Title: Epn3, Epsin-3 in Rattus norvegicus

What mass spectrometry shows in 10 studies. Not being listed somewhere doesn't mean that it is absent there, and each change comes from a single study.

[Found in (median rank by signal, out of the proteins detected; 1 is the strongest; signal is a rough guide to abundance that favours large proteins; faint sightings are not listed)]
* brain; #1700 of 3000 (2 studies, 1200 to 2200)
* trigeminal ganglion; #2300 of 4800 (1 study)
* kidney; #3200 of 7600 (2 studies, 2300 to 4100)
* spinal cord; #2700 of 5100 (2 studies, 1600 to 3800)
* cardiomyocytes; #3200 of 5500 (1 study)
* glomerulus; #3900 of 6200 (1 study)

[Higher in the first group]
* Tbx18 transduction vs GFP transduction [neonatal rat ventricular myocytes in culture]: 1.4-fold (n=5)